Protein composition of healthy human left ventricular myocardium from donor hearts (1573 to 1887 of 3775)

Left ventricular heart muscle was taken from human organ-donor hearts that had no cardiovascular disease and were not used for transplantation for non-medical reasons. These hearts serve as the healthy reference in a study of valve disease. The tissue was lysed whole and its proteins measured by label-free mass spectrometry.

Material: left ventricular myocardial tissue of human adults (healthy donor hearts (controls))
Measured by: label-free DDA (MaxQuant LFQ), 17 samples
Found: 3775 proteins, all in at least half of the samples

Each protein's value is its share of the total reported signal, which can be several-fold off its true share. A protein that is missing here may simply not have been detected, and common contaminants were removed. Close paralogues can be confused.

1573. RBBP7 (Histone-binding protein RBBP7) [Q16576] | 23 ppm
1574. PSMD5 (26S proteasome non-ATPase regulatory subunit 5) [Q16401] | 23 ppm
1575. EIF4A3 (Eukaryotic initiation factor 4A-III) [P38919] | 23 ppm
1576. IGHV3OR16-9 (Immunoglobulin heavy variable 3/OR16-9 (non-functional)) [A0A0B4J2B5] | 23 ppm
1577. HLA-A (HLA class I histocompatibility antigen, A alpha chain) [P04439] | 23 ppm
1578. TIMM8A (Mitochondrial import inner membrane translocase subunit Tim8 A) [O60220] | 23 ppm
1579. PXDN (Peroxidasin homolog) [Q92626] | 23 ppm
1580. LYPLA2 (Acyl-protein thioesterase 2) [O95372] | 23 ppm
1581. YARS1 (Tyrosine--tRNA ligase, cytoplasmic) [P54577] | 23 ppm
1582. G3BP1 (Ras GTPase-activating protein-binding protein 1) [Q13283] | 22 ppm
1583. SLC25A1 (Tricarboxylate transport protein, mitochondrial) [P53007] | 22 ppm
1584. CTNNA2 (Catenin alpha-2) [P26232] | 22 ppm
1585. GRSF1 (G-rich sequence factor 1) [Q12849] | 22 ppm
1586. PRUNE1 (Exopolyphosphatase PRUNE1) [Q86TP1] | 22 ppm
1587. COQ10B (Coenzyme Q-binding protein COQ10 homolog B, mitochondrial) [Q9H8M1] | 22 ppm
1588. UQCC2 (Ubiquinol-cytochrome c reductase complex assembly factor 2) [Q9BRT2] | 22 ppm
1589. NDUFAF6 (NADH dehydrogenase (ubiquinone) complex I, assembly factor 6) [Q330K2] | 22 ppm
1590. SCRN2 (Secernin-2) [Q96FV2] | 22 ppm
1591. FUBP1 (Far upstream element-binding protein 1) [Q96AE4] | 22 ppm
1592. C8orf82 (UPF0598 protein C8orf82) [Q6P1X6] | 22 ppm
1593. PRKRA (Interferon-inducible double-stranded RNA-dependent protein kinase activator A) [O75569] | 22 ppm
1594. SULT1A1/SULT1A2 (Sulfotransferase 1A1) [P50225] | 22 ppm
1595. USP24 (Ubiquitin carboxyl-terminal hydrolase 24) [Q9UPU5] | 22 ppm
1596. SF3B3 (Splicing factor 3B subunit 3) [Q15393] | 22 ppm
1597. HSPA12A (Heat shock 70 kDa protein 12A) [O43301] | 22 ppm
1598. TMED2 (Transmembrane emp24 domain-containing protein 2) [Q15363] | 22 ppm
1599. SYPL1 (Synaptophysin-like protein 1) [Q16563] | 22 ppm
1600. NMT1 (Glycylpeptide N-tetradecanoyltransferase 1) [P30419] | 22 ppm
1601. ARL1 (ADP-ribosylation factor-like protein 1) [P40616] | 22 ppm
1602. TRIM54 (Tripartite motif-containing protein 54) [Q9BYV2] | 22 ppm
1603. WFS1 (Wolframin) [O76024] | 22 ppm
1604. VAMP3 (Vesicle-associated membrane protein 3) [Q15836] | 22 ppm
1605. HCCS (Holocytochrome c-type synthase) [P53701] | 22 ppm
1606. TOMM20 (Mitochondrial import receptor subunit TOM20 homolog) [Q15388] | 22 ppm
1607. MAP2K2 (Dual specificity mitogen-activated protein kinase kinase 2) [P36507] | 22 ppm
1608. FBLN2 (Fibulin-2) [P98095] | 22 ppm
1609. PLA2G4A (Cytosolic phospholipase A2) [P47712] | 22 ppm, detected in 13 of 17
1610. TSN (Translin) [Q15631] | 21 ppm
1611. OXSM (3-oxoacyl-[acyl-carrier-protein] synthase, mitochondrial) [Q9NWU1] | 21 ppm
1612. LMNB1 (Lamin-B1) [P20700] | 21 ppm
1613. MRPS25 (Small ribosomal subunit protein mS25) [P82663] | 21 ppm
1614. PRMT5 (Protein arginine N-methyltransferase 5) [O14744] | 21 ppm
1615. PIN1 (Peptidyl-prolyl cis-trans isomerase NIMA-interacting 1) [Q13526] | 21 ppm
1616. RECQL (ATP-dependent DNA helicase Q1) [P46063] | 21 ppm
1617. NT5C (5'(3')-deoxyribonucleotidase, cytosolic type) [Q8TCD5] | 21 ppm
1618. RAB12 (Ras-related protein Rab-12) [Q6IQ22] | 21 ppm
1619. EMD (Emerin) [P50402] | 21 ppm
1620. VPS4B (Vacuolar protein sorting-associated protein 4B) [O75351] | 21 ppm, detected in 16 of 17
1621. ARMT1 (Damage-control phosphatase ARMT1) [Q9H993] | 21 ppm
1622. TIMMDC1 (Complex I assembly factor TIMMDC1, mitochondrial) [Q9NPL8] | 21 ppm
1623. NSF (Vesicle-fusing ATPase) [P46459] | 21 ppm
1624. SEC31A (Protein transport protein Sec31A) [O94979] | 21 ppm
1625. RBP1 (Retinol-binding protein 1) [P09455] | 21 ppm
1626. PRPS1 (Ribose-phosphate pyrophosphokinase 1) [P60891] | 21 ppm
1627. STT3B (Dolichyl-diphosphooligosaccharide--protein glycosyltransferase subunit STT3B) [Q8TCJ2] | 21 ppm
1628. MRPS23 (Small ribosomal subunit protein mS23) [Q9Y3D9] | 21 ppm
1629. IGKV3-20 (Immunoglobulin kappa variable 3-20) [P01619] | 21 ppm
1630. PACSIN2 (Protein kinase C and casein kinase substrate in neurons protein 2) [Q9UNF0] | 21 ppm
1631. HNRNPAB (Heterogeneous nuclear ribonucleoprotein A/B) [Q99729] | 21 ppm
1632. CSRP1 (Cysteine and glycine-rich protein 1) [P21291] | 21 ppm
1633. COA6 (Cytochrome c oxidase assembly factor 6 homolog) [Q5JTJ3] | 21 ppm
1634. ETF1 (Eukaryotic peptide chain release factor subunit 1) [P62495] | 21 ppm
1635. DHRS4 (Dehydrogenase/reductase SDR family member 4) [Q9BTZ2] | 21 ppm
1636. TACC2 (Transforming acidic coiled-coil-containing protein 2) [O95359] | 21 ppm
1637. DYNC1LI2 (Cytoplasmic dynein 1 light intermediate chain 2) [O43237] | 21 ppm
1638. SAR1A (Small COPII coat GTPase SAR1A) [Q9NR31] | 21 ppm
1639. MXRA7 (Matrix-remodeling-associated protein 7) [P84157] | 21 ppm
1640. PGR (Progesterone receptor) [P06401] | 21 ppm, detected in 14 of 17
1641. ISYNA1 (Inositol-3-phosphate synthase 1) [Q9NPH2] | 21 ppm
1642. TJP2 (Tight junction protein 2) [Q9UDY2] | 20 ppm
1643. MYLK (Myosin light chain kinase, smooth muscle) [Q15746] | 20 ppm
1644. TMEM11 (Transmembrane protein 11, mitochondrial) [P17152] | 20 ppm
1645. UBA3 (NEDD8-activating enzyme E1 catalytic subunit) [Q8TBC4] | 20 ppm
1646. ATP5IF1 (ATPase inhibitor, mitochondrial) [Q9UII2] | 20 ppm, detected in 15 of 17
1647. SLC25A46 (Mitochondrial outer membrane protein SLC25A46) [Q96AG3] | 20 ppm
1648. MRPS5 (Small ribosomal subunit protein uS5m) [P82675] | 20 ppm
1649. CPT1A (Carnitine O-palmitoyltransferase 1, liver isoform) [P50416] | 20 ppm
1650. TYMP (Thymidine phosphorylase) [P19971] | 20 ppm
1651. CMC1 (COX assembly mitochondrial protein homolog) [Q7Z7K0] | 20 ppm
1652. MTIF3 (Translation initiation factor IF-3, mitochondrial) [Q9H2K0] | 20 ppm
1653. CPPED1 (Serine/threonine-protein phosphatase CPPED1) [Q9BRF8] | 20 ppm
1654. HECTD4 (Probable E3 ubiquitin-protein ligase HECTD4) [Q9Y4D8] | 20 ppm
1655. DPYSL5 (Dihydropyrimidinase-related protein 5) [Q9BPU6] | 20 ppm, detected in 15 of 17
1656. VWA1 (von Willebrand factor A domain-containing protein 1) [Q6PCB0] | 20 ppm
1657. RPGRIP1L (Protein fantom) [Q68CZ1] | 20 ppm, detected in 10 of 17
1658. PPP2R5A (Serine/threonine-protein phosphatase 2A 56 kDa regulatory subunit alpha isoform) [Q15172] | 20 ppm
1659. SH3BGRL (Adapter SH3BGRL) [O75368] | 20 ppm
1660. STRN (Striatin) [O43815] | 20 ppm
1661. ENTPD1 (Ectonucleoside triphosphate diphosphohydrolase 1) [P49961] | 20 ppm, detected in 12 of 17
1662. VPS28 (Vacuolar protein sorting-associated protein 28 homolog) [Q9UK41] | 20 ppm
1663. MTPN (Myotrophin) [P58546] | 20 ppm
1664. RPS27 (Small ribosomal subunit protein eS27) [P42677] | 20 ppm
1665. SYNE1 (Nesprin-1) [Q8NF91] | 20 ppm
1666. MAP1LC3B/MAP1LC3B2 (Microtubule-associated protein 1 light chain 3 beta) [Q9GZQ8] | 20 ppm
1667. FUNDC1 (FUN14 domain-containing protein 1) [Q8IVP5] | 20 ppm
1668. EIF3I (Eukaryotic translation initiation factor 3 subunit I) [Q13347] | 20 ppm
1669. OSBP (Oxysterol-binding protein 1) [P22059] | 20 ppm
1670. TAF15 (TATA-binding protein-associated factor 2N) [Q92804] | 20 ppm
1671. PRPSAP2 (Phosphoribosyl pyrophosphate synthase-associated protein 2) [O60256] | 20 ppm
1672. USP9X (Ubiquitin carboxyl-terminal hydrolase 9X) [Q93008] | 19 ppm
1673. PEPD (Xaa-Pro dipeptidase) [P12955] | 19 ppm
1674. ITGA1 (Integrin alpha-1) [P56199] | 19 ppm
1675. DPP7 (Dipeptidyl peptidase 2) [Q9UHL4] | 19 ppm
1676. POR (NADPH--cytochrome P450 reductase) [P16435] | 19 ppm
1677. ABI3BP (Target of Nesh-SH3) [Q7Z7G0] | 19 ppm
1678. NUCB1 (Nucleobindin-1) [Q02818] | 19 ppm
1679. TSC1 (Hamartin) [Q92574] | 19 ppm, detected in 15 of 17
1680. GRB2 (Growth factor receptor-bound protein 2) [P62993] | 19 ppm
1681. ELAVL1 (ELAV-like protein 1) [Q15717] | 19 ppm
1682. ATP6V1E1 (V-type proton ATPase subunit E 1) [P36543] | 19 ppm
1683. TECR (Very-long-chain enoyl-CoA reductase) [Q9NZ01] | 19 ppm
1684. XPNPEP3 (Xaa-Pro aminopeptidase 3) [Q9NQH7] | 19 ppm
1685. FNTA (Protein farnesyltransferase/geranylgeranyltransferase type-1 subunit alpha) [P49354] | 19 ppm
1686. MAP2K3 (Dual specificity mitogen-activated protein kinase kinase 3) [P46734] | 19 ppm
1687. TMEM109 (Voltage-gated monoatomic cation channel TMEM109) [Q9BVC6] | 19 ppm
1688. HSDL1 (Inactive hydroxysteroid dehydrogenase-like protein 1) [Q3SXM5] | 19 ppm
1689. PPM1A (Protein phosphatase 1A) [P35813] | 19 ppm
1690. CLPB (Mitochondrial disaggregase) [Q9H078] | 19 ppm
1691. AKR1C3 (Aldo-keto reductase family 1 member C3) [P42330] | 19 ppm
1692. CARS2 (Probable cysteine--tRNA ligase, mitochondrial) [Q9HA77] | 19 ppm
1693. CDO1 (Cysteine dioxygenase type 1) [Q16878] | 19 ppm, detected in 16 of 17
1694. RPS23 (Small ribosomal subunit protein uS12) [P62266] | 19 ppm
1695. DSC2 (Desmocollin-2) [Q02487] | 19 ppm
1696. LRRFIP1 (Leucine-rich repeat flightless-interacting protein 1) [Q32MZ4] | 19 ppm
1697. CAV2 (Caveolin-2) [P51636] | 19 ppm
1698. TPSAB1/TPSB2 (Tryptase alpha/beta-1) [Q15661] | 19 ppm
1699. SNRPD3 (Small nuclear ribonucleoprotein Sm D3) [P62318] | 19 ppm
1700. PRPF8 (Pre-mRNA-processing-splicing factor 8) [Q6P2Q9] | 19 ppm
1701. FKBP4 (Peptidyl-prolyl cis-trans isomerase FKBP4) [Q02790] | 19 ppm
1702. ADK (Adenosine kinase) [P55263] | 19 ppm
1703. LCMT1 (Leucine carboxyl methyltransferase 1) [Q9UIC8] | 18 ppm
1704. PRKAG1 (5'-AMP-activated protein kinase subunit gamma-1) [P54619] | 18 ppm
1705. MRRF (Ribosome-recycling factor, mitochondrial) [Q96E11] | 18 ppm
1706. ACSF3 (Malonate--CoA ligase ACSF3, mitochondrial) [Q4G176] | 18 ppm
1707. PPIE (Peptidyl-prolyl cis-trans isomerase E) [Q9UNP9] | 18 ppm, detected in 16 of 17
1708. SLK (STE20-like serine/threonine-protein kinase) [Q9H2G2] | 18 ppm
1709. RPL36 (Large ribosomal subunit protein eL36) [Q9Y3U8] | 18 ppm
1710. SFXN3 (Sideroflexin-3) [Q9BWM7] | 18 ppm
1711. LMOD3 (Leiomodin-3) [Q0VAK6] | 18 ppm, detected in 16 of 17
1712. SULT1A4/SULT1A3 (Sulfotransferase 1A4) [P0DMN0] | 18 ppm
1713. PLA2G6 (85/88 kDa calcium-independent phospholipase A2) [O60733] | 18 ppm, detected in 15 of 17
1714. DMAC2L (ATP synthase subunit s, mitochondrial) [Q99766] | 18 ppm
1715. SGCE (Epsilon-sarcoglycan) [O43556] | 18 ppm
1716. COMTD1 (Catechol O-methyltransferase domain-containing protein 1) [Q86VU5] | 18 ppm
1717. FAT1 (Protocadherin Fat 1) [Q14517] | 18 ppm
1718. UQCC1 (Ubiquinol-cytochrome c reductase complex assembly factor 1) [Q9NVA1] | 18 ppm
1719. BPNT1 (3'(2'),5'-bisphosphate nucleotidase 1) [O95861] | 18 ppm
1720. PHKA1 (Phosphorylase b kinase regulatory subunit alpha, skeletal muscle isoform) [P46020] | 18 ppm
1721. LSS (Lanosterol synthase) [P48449] | 18 ppm
1722. ALYREF (THO complex subunit 4) [Q86V81] | 18 ppm
1723. RPL34 (Large ribosomal subunit protein eL34) [P49207] | 18 ppm
1724. ATL3 (Atlastin-3) [Q6DD88] | 18 ppm
1725. NEDD8-MDP1 (Magnesium-dependent phosphatase 1) [E9PL57] | 18 ppm
1726. TUBB4A (Tubulin beta-4A chain) [P04350] | 18 ppm
1727. EIF2S2 (Eukaryotic translation initiation factor 2 subunit 2) [P20042] | 18 ppm
1728. UBE2D3/UBE2D2 (Ubiquitin-conjugating enzyme E2 D3) [P61077] | 18 ppm
1729. FASN (Fatty acid synthase) [P49327] | 18 ppm
1730. IGHG4 (Immunoglobulin heavy constant gamma 4) [P01861] | 18 ppm, detected in 16 of 17
1731. PITPNA (Phosphatidylinositol transfer protein alpha isoform) [Q00169] | 18 ppm
1732. CHP1 (Calcineurin B homologous protein 1) [Q99653] | 18 ppm
1733. ABLIM3 (Actin binding LIM protein family member 3) [A0A0C4DGA7] | 18 ppm
1734. FXR1 (RNA-binding protein FXR1) [P51114] | 18 ppm
1735. HLA-DRA (HLA class II histocompatibility antigen, DR alpha chain) [P01903] | 18 ppm
1736. IMPDH2 (Inosine-5'-monophosphate dehydrogenase 2) [P12268] | 18 ppm
1737. ERH (Enhancer of rudimentary homolog) [P84090] | 18 ppm
1738. TATDN1 (Deoxyribonuclease TATDN1) [Q6P1N9] | 18 ppm
1739. SNX2 (Sorting nexin-2) [O60749] | 18 ppm
1740. SERPINE1 (Plasminogen activator inhibitor 1) [P05121] | 18 ppm, detected in 15 of 17
1741. MYH4 (Myosin-4) [Q9Y623] | 18 ppm, detected in 12 of 17
1742. SSPN (Sarcospan) [Q14714] | 18 ppm
1743. TMEM256 (Transmembrane protein 256) [Q8N2U0] | 18 ppm
1744. FTL (Ferritin light chain) [P02792] | 17 ppm, detected in 15 of 17
1745. DDAH1 (N(G),N(G)-dimethylarginine dimethylaminohydrolase 1) [O94760] | 17 ppm
1746. SACM1L (Phosphatidylinositol-3-phosphatase SAC1) [Q9NTJ5] | 17 ppm
1747. EIF3K (Eukaryotic translation initiation factor 3 subunit K) [Q9UBQ5] | 17 ppm
1748. SON (Protein SON) [P18583] | 17 ppm, detected in 11 of 17
1749. NUDC (Nuclear migration protein nudC) [Q9Y266] | 17 ppm
1750. PPFIBP1 (Liprin-beta-1) [Q86W92] | 17 ppm
1751. CHCHD2/CHCHD2P9 (Coiled-coil-helix-coiled-coil-helix domain-containing protein 2) [Q9Y6H1] | 17 ppm
1752. HEXA (Beta-hexosaminidase subunit alpha) [P06865] | 17 ppm
1753. PNP (Purine nucleoside phosphorylase) [P00491] | 17 ppm
1754. GNG12 (Guanine nucleotide-binding protein G(I)/G(S)/G(O) subunit gamma-12) [Q9UBI6] | 17 ppm
1755. FAM210A (Protein FAM210A) [Q96ND0] | 17 ppm
1756. RNPEP (Aminopeptidase B) [Q9H4A4] | 17 ppm
1757. IGF2R (Cation-independent mannose-6-phosphate receptor) [P11717] | 17 ppm
1758. ISCU (Iron-sulfur cluster assembly enzyme ISCU) [Q9H1K1] | 17 ppm
1759. RAB1A (Ras-related protein Rab-1A) [P62820] | 17 ppm
1760. PSMF1 (Proteasome inhibitor PI31 subunit) [Q92530] | 17 ppm
1761. STAT1 (Signal transducer and activator of transcription 1-alpha/beta) [P42224] | 17 ppm
1762. PPM1K (Protein phosphatase Mn(2+)-dependent 1K) [Q8N3J5] | 17 ppm
1763. WARS2 (Tryptophan--tRNA ligase, mitochondrial) [Q9UGM6] | 17 ppm
1764. ITGA5 (Integrin alpha-5) [P08648] | 17 ppm
1765. ACOT11 (Acyl-coenzyme A thioesterase 11) [Q8WXI4] | 17 ppm
1766. TXNDC17 (Thioredoxin domain-containing protein 17) [Q9BRA2] | 17 ppm
1767. DHRS7 (Dehydrogenase/reductase SDR family member 7) [Q9Y394] | 17 ppm
1768. RPL28 (Large ribosomal subunit protein eL28) [P46779] | 17 ppm
1769. SRSF3 (Serine/arginine-rich splicing factor 3) [P84103] | 17 ppm
1770. CLASP1 (CLIP-associating protein 1) [Q7Z460] | 17 ppm
1771. CHCHD10 (Coiled-coil-helix-coiled-coil-helix domain-containing protein 10, mitochondrial) [Q8WYQ3] | 17 ppm, detected in 14 of 17
1772. DMAC1 (Distal membrane-arm assembly complex protein 1) [Q96GE9] | 17 ppm
1773. SUMO3 (Small ubiquitin-related modifier 3) [P55854] | 17 ppm
1774. COLGALT1 (Procollagen galactosyltransferase 1) [Q8NBJ5] | 17 ppm, detected in 16 of 17
1775. COBL (Protein cordon-bleu) [O75128] | 17 ppm
1776. VPS13A (Intermembrane lipid transfer protein VPS13A) [Q96RL7] | 17 ppm
1777. FXR2 (RNA-binding protein FXR2) [P51116] | 17 ppm
1778. LRRC59 (Leucine-rich repeat-containing protein 59) [Q96AG4] | 17 ppm
1779. PET100 (Protein PET100 homolog, mitochondrial) [P0DJ07] | 17 ppm
1780. RCN1 (Reticulocalbin-1) [Q15293] | 17 ppm
1781. ARPC5L (Actin-related protein 2/3 complex subunit 5-like protein) [Q9BPX5] | 17 ppm
1782. AP1B1 (AP-1 complex subunit beta-1) [Q10567] | 17 ppm
1783. ISCA2 (Iron-sulfur cluster assembly 2 homolog, mitochondrial) [Q86U28] | 17 ppm
1784. GPD1 (Glycerol-3-phosphate dehydrogenase [NAD(+)], cytoplasmic) [P21695] | 17 ppm
1785. DDX23 (Probable ATP-dependent RNA helicase DDX23) [Q9BUQ8] | 17 ppm, detected in 11 of 17
1786. OBSL1 (Obscurin-like protein 1) [O75147] | 17 ppm
1787. APRT (Adenine phosphoribosyltransferase) [P07741] | 17 ppm
1788. MRPL37 (Large ribosomal subunit protein mL37) [Q9BZE1] | 17 ppm
1789. ETHE1 (Persulfide dioxygenase ETHE1, mitochondrial) [O95571] | 17 ppm
1790. COL3A1 (Collagen alpha-1(III) chain) [P02461] | 17 ppm
1791. MFF (Mitochondrial fission factor) [Q9GZY8] | 16 ppm
1792. DYNLL2 (Dynein light chain 2, cytoplasmic) [Q96FJ2] | 16 ppm
1793. PTGES3 (Prostaglandin E synthase 3) [Q15185] | 16 ppm
1794. QKI (KH domain-containing RNA-binding protein QKI) [Q96PU8] | 16 ppm
1795. MRPL4 (Large ribosomal subunit protein uL4m) [Q9BYD3] | 16 ppm
1796. SMIM20 (Small integral membrane protein 20) [Q8N5G0] | 16 ppm
1797. CD14 (Monocyte differentiation antigen CD14) [P08571] | 16 ppm
1798. MYADM (Myeloid-associated differentiation marker) [Q96S97] | 16 ppm
1799. SMYD2 (N-lysine methyltransferase SMYD2) [Q9NRG4] | 16 ppm
1800. MEMO1 (Protein MEMO1) [Q9Y316] | 16 ppm
1801. AKR1C1 (Aldo-keto reductase family 1 member C1) [Q04828] | 16 ppm
1802. MMRN2 (Multimerin-2) [Q9H8L6] | 16 ppm
1803. DNAJA1 (DnaJ homolog subfamily A member 1) [P31689] | 16 ppm
1804. PDCD6 (Programmed cell death protein 6) [O75340] | 16 ppm
1805. BAG2 (BAG family molecular chaperone regulator 2) [O95816] | 16 ppm
1806. HSPH1 (Heat shock protein 105 kDa) [Q92598] | 16 ppm
1807. PRMT1 (Protein arginine N-methyltransferase 1) [Q99873] | 16 ppm
1808. FAM98A (Protein FAM98A) [Q8NCA5] | 16 ppm
1809. CACYBP (Calcyclin-binding protein) [Q9HB71] | 16 ppm
1810. FAU (Ubiquitin-like FUBI-ribosomal protein eS30 fusion protein) [P62861] | 16 ppm, detected in 16 of 17
1811. CRADD (Death domain-containing protein CRADD) [P78560] | 16 ppm
1812. CSNK1A1 (Casein kinase I isoform alpha) [P48729] | 16 ppm
1813. CSNK2B (Casein kinase II subunit beta) [P67870] | 16 ppm
1814. MTUS2 (Microtubule-associated tumor suppressor candidate 2) [Q5JR59] | 16 ppm
1815. CCDC90B (Coiled-coil domain-containing protein 90B, mitochondrial) [Q9GZT6] | 16 ppm
1816. ITGA6 (Integrin alpha-6) [P23229] | 16 ppm
1817. PTX3 (Pentraxin-related protein PTX3) [P26022] | 16 ppm, detected in 14 of 17
1818. DNPH1 (5-hydroxymethyl-dUMP N-hydrolase) [O43598] | 16 ppm
1819. SEC24C (Protein transport protein Sec24C) [P53992] | 16 ppm
1820. FHIT (Bis(5'-adenosyl)-triphosphatase) [P49789] | 16 ppm
1821. PTER (N-acetyltaurine hydrolase) [Q96BW5] | 16 ppm
1822. STEAP4 (Metalloreductase STEAP4) [Q687X5] | 16 ppm
1823. SF3B1 (Splicing factor 3B subunit 1) [O75533] | 16 ppm
1824. MGST2 (Microsomal glutathione S-transferase 2) [Q99735] | 16 ppm, detected in 14 of 17
1825. DHX15 (ATP-dependent RNA helicase DHX15) [O43143] | 15 ppm
1826. WBP2 (WW domain-binding protein 2) [Q969T9] | 15 ppm
1827. NUBP2 (Cytosolic Fe-S cluster assembly factor NUBP2) [Q9Y5Y2] | 15 ppm
1828. RTN3 (Reticulon-3) [O95197] | 15 ppm
1829. DHRS7B (Dehydrogenase/reductase SDR family member 7B) [Q6IAN0] | 15 ppm
1830. FRYL (Protein furry homolog-like) [O94915] | 15 ppm, detected in 16 of 17
1831. DHRS7C (Dehydrogenase/reductase SDR family member 7C) [A6NNS2] | 15 ppm, detected in 16 of 17
1832. RPS26P11 (Putative ribosomal protein eS26-like) [Q5JNZ5] | 15 ppm
1833. COX20 (Cytochrome c oxidase assembly protein COX20, mitochondrial) [Q5RI15] | 15 ppm
1834. SRPRB (Signal recognition particle receptor subunit beta) [Q9Y5M8] | 15 ppm
1835. GAMT (Guanidinoacetate N-methyltransferase) [Q14353] | 15 ppm
1836. APOD (Apolipoprotein D) [P05090] | 15 ppm
1837. ABCB8 (Mitochondrial potassium channel ATP-binding subunit) [Q9NUT2] | 15 ppm
1838. SEC13 (Protein SEC13 homolog) [P55735] | 15 ppm
1839. FAM120A (Constitutive coactivator of PPAR-gamma-like protein 1) [Q9NZB2] | 15 ppm
1840. NME3 (Nucleoside diphosphate kinase 3) [Q13232] | 15 ppm
1841. GPAT3 (Glycerol-3-phosphate acyltransferase 3) [Q53EU6] | 15 ppm
1842. RAB4A (Ras-related protein Rab-4A) [P20338] | 15 ppm
1843. TMPO (Lamina-associated polypeptide 2, isoforms beta/gamma) [P42167] | 15 ppm
1844. RPL18A (Large ribosomal subunit protein eL20) [Q02543] | 15 ppm
1845. THEM6 (Protein THEM6) [Q8WUY1] | 15 ppm
1846. EFHD1 (EF-hand domain-containing protein D1) [Q9BUP0] | 15 ppm
1847. PPOX (Protoporphyrinogen oxidase) [P50336] | 15 ppm
1848. MRPS34 (Small ribosomal subunit protein mS34) [P82930] | 15 ppm
1849. BLMH (Bleomycin hydrolase) [Q13867] | 15 ppm
1850. ATXN10 (Ataxin-10) [Q9UBB4] | 15 ppm
1851. RTN2 (Reticulon-2) [O75298] | 15 ppm
1852. KPNA1 (Importin subunit alpha-5) [P52294] | 15 ppm
1853. MRPL39 (Large ribosomal subunit protein mL39) [Q9NYK5] | 15 ppm
1854. RRBP1 (Ribosome-binding protein 1) [Q9P2E9] | 15 ppm
1855. RPL29 (Large ribosomal subunit protein eL29) [P47914] | 15 ppm
1856. YARS2 (Tyrosine--tRNA ligase, mitochondrial) [Q9Y2Z4] | 15 ppm
1857. FMC1/LUC7L2 (Protein FMC1 homolog) [Q96HJ9] | 15 ppm
1858. MRPL44 (Large ribosomal subunit protein mL44) [Q9H9J2] | 15 ppm
1859. NAE1 (NEDD8-activating enzyme E1 regulatory subunit) [Q13564] | 15 ppm
1860. TPPP (Tubulin polymerization-promoting protein) [O94811] | 15 ppm
1861. IGHV3-7/IGHV3-21/IGHV3-48/… (Immunoglobulin heavy variable 3-7) [P01780] | 15 ppm
1862. KLHL31 (Kelch-like protein 31) [Q9H511] | 15 ppm
1863. HNRNPH2 (Heterogeneous nuclear ribonucleoprotein H2) [P55795] | 15 ppm
1864. UCHL1 (Ubiquitin carboxyl-terminal hydrolase isozyme L1) [P09936] | 14 ppm
1865. DDX5 (Probable ATP-dependent RNA helicase DDX5) [P17844] | 14 ppm
1866. COPZ1 (Coatomer subunit zeta-1) [P61923] | 14 ppm
1867. EIF3H (Eukaryotic translation initiation factor 3 subunit H) [O15372] | 14 ppm
1868. SFXN4 (Sideroflexin-4) [Q6P4A7] | 14 ppm
1869. MRPS26 (Small ribosomal subunit protein mS26) [Q9BYN8] | 14 ppm
1870. TOR1AIP1 (Torsin-1A-interacting protein 1) [Q5JTV8] | 14 ppm
1871. SCAMP3 (Secretory carrier-associated membrane protein 3) [O14828] | 14 ppm
1872. CAPRIN1 (Caprin-1) [Q14444] | 14 ppm
1873. SRP14 (Signal recognition particle 14 kDa protein) [P37108] | 14 ppm
1874. TMEM120A (Transmembrane protein 120A) [Q9BXJ8] | 14 ppm
1875. ENOPH1 (Enolase-phosphatase E1) [Q9UHY7] | 14 ppm
1876. LARS2 (Leucine--tRNA ligase, mitochondrial) [Q15031] | 14 ppm
1877. NOMO1 (BOS complex subunit NOMO1) [Q15155] | 14 ppm
1878. STX12 (Syntaxin-12) [Q86Y82] | 14 ppm
1879. NBEA (Neurobeachin) [Q8NFP9] | 14 ppm
1880. LEMD2 (LEM domain-containing protein 2) [Q8NC56] | 14 ppm
1881. ARPC5 (Actin-related protein 2/3 complex subunit 5) [O15511] | 14 ppm
1882. CSDE1 (Cold shock domain-containing protein E1) [O75534] | 14 ppm
1883. CYGB (Cytoglobin) [Q8WWM9] | 14 ppm
1884. OSBPL1A (Oxysterol-binding protein-related protein 1) [Q9BXW6] | 14 ppm
1885. NDUFAF3 (NADH dehydrogenase [ubiquinone] 1 alpha subcomplex assembly factor 3) [Q9BU61] | 14 ppm
1886. MFN1 (Mitofusin-1) [Q8IWA4] | 14 ppm
1887. C11orf54 (Ester hydrolase C11orf54) [Q9H0W9] | 14 ppm